## Sh2d2a (SH2 domain-containing protein 2A), Mus musculus

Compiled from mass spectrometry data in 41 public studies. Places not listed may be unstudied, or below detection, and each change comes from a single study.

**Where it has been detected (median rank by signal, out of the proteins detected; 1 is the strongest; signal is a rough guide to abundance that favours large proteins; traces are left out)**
- activated CD4+ T cells: #1500 of 4600 (2 studies, 1200 to 1900)
- CD8+ T cells: #2100 of 6600 (11 studies, middle half 2000 to 3800)
- Th2 cells: #2300 of 7200 (1 study)
- cytotoxic T cells: #2200 of 6600 (5 studies, 1900 to 2900)
- natural killer cells: #1900 of 4600 (2 studies, 1700 to 2100)
- T-cell blasts: #2000 of 4100 (1 study)
- activated splenocytes: #2500 of 5000 (1 study)
- spleen T cells: #2200 of 3300 (1 study)
- CD4+ T cells: #3300 of 7100 (7 studies, 2500 to 4700)
- T cells: #3300 of 6800 (2 studies, 2700 to 3800)
- lymph node T cells: #3400 of 7000 (1 study)
- B cells: #3600 of 7500 (1 study)
- γδT17 cells: #3500 of 6100 (1 study)
- thymus: #5000 of 8000 (1 study)

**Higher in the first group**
- LPS + IL-4 stimulation vs naive — primary B cells from mouse lymph nodes, activated in culture — quantified only in LPS + IL-4 (n=3)
- activated vs naive — primary B cells from mouse lymph nodes — 4.1-fold (n=3)
- anti-IgM (40 h) vs naive — B cells purified from lymph nodes of adult C57BL/6 mice — 6.9-fold (n=3)
- anti-IgM + anti-CD40 (40 h) vs naive — B cells purified from lymph nodes of adult C57BL/6 mice — 5.7-fold (n=3)
- anti-IgM + anti-CD40 + IL-4 (40 h) vs naive — B cells purified from lymph nodes of adult C57BL/6 mice — 6.6-fold (n=3)
- anti-IgM + IL-4 (40 h) vs naive — B cells purified from lymph nodes of adult C57BL/6 mice — 13-fold (n=3)
- CD3/CD28 stimulation for 48 h vs not stimulated, Foxk1 knockout — CD8+ T cells from wild-type mice — 2.1-fold (n=4)
- anti-CD3 restimulation (4.5 h) vs IL-2 maintained unstimulated, both untreated — mouse cytotoxic T lymphocytes (CD8+ effector T cells) expanded in culture — 1.5-fold (n=4)
- 24 h activation with anti-CD3/CD28 vs resting, young mice — naive CD4+ T cells purified from spleens of mice — 12-fold (n=3)

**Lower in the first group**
- rapamycin vs no rapamycin, both with anti-IgM + anti-CD40 + IL-4 — primary B cells from mouse lymph nodes, activated in culture — 2-fold (n=3)
- TLR9 ligand added vs none, in wild-type B cells stimulated with anti-IgM and anti-CD40 — splenic CD23+ B cells from mice, purified and stimulated in vitro — 1.4-fold (n=4)
- Ant2 knockout vs wild type — CD8 T cells from spleen of mice — quantified only in Wild type (n=5)

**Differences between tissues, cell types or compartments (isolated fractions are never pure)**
- exosomes vs parental cell lysate — Mus musculus T-cell blasts — quantified only in CD8 T cells (n=3)